Wild-type baker's yeast proteome after 1 h of 0.4 mM hydrogen peroxide

Exponentially growing wild-type Saccharomyces cerevisiae (BY4742) in synthetic complete glucose medium was treated with 0.4 mM hydrogen peroxide for 1 h and compared with untreated cells. Hydrogen peroxide is a reactive oxygen species that damages proteins, lipids and DNA. Yeast responds by sharply reducing overall translation while still making selected protective proteins.

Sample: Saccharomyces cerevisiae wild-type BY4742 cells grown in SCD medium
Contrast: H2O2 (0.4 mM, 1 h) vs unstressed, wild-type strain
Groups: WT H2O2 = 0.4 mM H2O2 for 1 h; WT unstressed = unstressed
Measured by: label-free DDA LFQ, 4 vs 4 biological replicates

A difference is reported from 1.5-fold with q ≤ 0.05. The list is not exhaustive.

Of 1060 proteins compared, 17 were higher and 1 lower in “WT H2O2” than in “WT unstressed”.

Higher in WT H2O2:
{"symbol": "YML131W", "protein_name": "Uncharacterized membrane protein YML131W", "fold_change": "4.3×", "replicates_agreeing": "4/4", "q": "5e-06"}
{"symbol": "HSP31", "protein_name": "Glutathione-independent glyoxalase HSP31", "fold_change": "3.7×", "replicates_agreeing": "4/4", "q": "1e-05"}
{"symbol": "GRE2", "protein_name": "NADPH-dependent methylglyoxal reductase GRE2", "fold_change": "3.6×", "replicates_agreeing": "4/4", "q": 0.005}
{"symbol": "GPX2", "protein_name": "Glutathione peroxidase-like peroxiredoxin 2", "fold_change": "3.5×", "replicates_agreeing": "4/4", "q": "1e-06"}
{"symbol": "CCP1", "protein_name": "Cytochrome c peroxidase, mitochondrial", "fold_change": "3×", "replicates_agreeing": "4/4", "q": "1e-07"}
{"symbol": "TRX2", "protein_name": "Thioredoxin-2", "fold_change": "2.6×", "replicates_agreeing": "4/4", "q": "1e-05"}
{"symbol": "TRR1", "protein_name": "Thioredoxin reductase 1", "fold_change": "2.4×", "replicates_agreeing": "4/4", "q": "1e-06"}
{"symbol": "GRX2", "protein_name": "Glutaredoxin-2", "fold_change": "2.1×", "replicates_agreeing": "4/4", "q": "3e-05"}
{"symbol": "PRX1", "protein_name": "Peroxiredoxin PRX1, mitochondrial", "fold_change": "2.1×", "replicates_agreeing": "4/4", "q": "2e-05"}
{"symbol": "YNL134C", "protein_name": "Uncharacterized protein YNL134C", "fold_change": "2×", "replicates_agreeing": "4/4", "q": 0.04}
{"symbol": "SOD2", "protein_name": "Superoxide dismutase [Mn], mitochondrial", "fold_change": "1.9×", "replicates_agreeing": "4/4", "q": 0.0006}
{"symbol": "TSA1", "protein_name": "Peroxiredoxin TSA1", "fold_change": "1.7×", "replicates_agreeing": "4/4", "q": "7e-05"}
{"symbol": "SOD1", "protein_name": "Superoxide dismutase [Cu-Zn]", "fold_change": "1.7×", "replicates_agreeing": "4/4", "q": "1e-05"}
{"symbol": "APE1", "protein_name": "Vacuolar aminopeptidase 1", "fold_change": "1.7×", "replicates_agreeing": "4/4", "q": 0.03}

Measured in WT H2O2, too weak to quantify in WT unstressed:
{"gene_name": "TSA2", "protein_name": "Peroxiredoxin TSA2", "replicates_detected": "4/4"}
{"gene_name": "SRX1", "protein_name": "Sulfiredoxin", "replicates_detected": "4/4"}
{"gene_name": "HBN1", "protein_name": "Putative nitroreductase HBN1", "replicates_detected": "4/4"}

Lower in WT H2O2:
{"gene": "EIS1", "name": "Eisosome protein 1", "fold_change": "1.9×", "replicates_agreeing": "2/2", "q": 0.006}

Increased proteins are dominated by peroxide-detoxifying and redox enzymes: GPX2, CCP1, the thioredoxin/thioredoxin reductase pair TRX2 and TRR1, glutaredoxin GRX2, peroxiredoxins TSA1 and PRX1, and both superoxide dismutases. Sulfiredoxin SRX1, which regenerates overoxidised peroxiredoxins, and peroxiredoxin TSA2 were detected only after treatment. Very few proteins decreased within the hour.